**DnaJ homolog subfamily C member 5 (DNAJC5), Sus scrofa [A0A287B9A0]**

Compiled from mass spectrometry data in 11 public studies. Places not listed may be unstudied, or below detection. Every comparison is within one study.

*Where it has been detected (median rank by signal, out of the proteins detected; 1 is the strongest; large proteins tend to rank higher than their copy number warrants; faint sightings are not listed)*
  anterior pituitary cells	rank 970 of 6400 (1 study)
  caudate nucleus	rank 1000 of 5100 (1 study)
  cerebral cortex	rank 1400 of 4600 (1 study)
  pituitary gland	rank 1900 of 6400 (1 study)
  glomerulus	rank 940 of 1400 (1 study)
  pancreatic ductal organoids	rank 2300 of 8300 (1 study)
  sperm	rank 1100 of 1700 (1 study)
  endometrium	rank 2100 of 5100 (1 study)
  longissimus dorsi muscle	rank 3100 of 5100 (1 study)
  lung	rank 3600 of 6100 (1 study)

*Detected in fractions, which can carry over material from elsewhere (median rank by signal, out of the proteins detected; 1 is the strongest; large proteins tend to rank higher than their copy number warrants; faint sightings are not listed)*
  gastric parietal cells, tubulovesicles	rank 120 of 2400 (1 study)
  gastric parietal cells, stimulation-associated vesicles	rank 320 of 2400 (1 study)
  seminal plasma, extracellular vesicles	rank 500 of 1800 (1 study)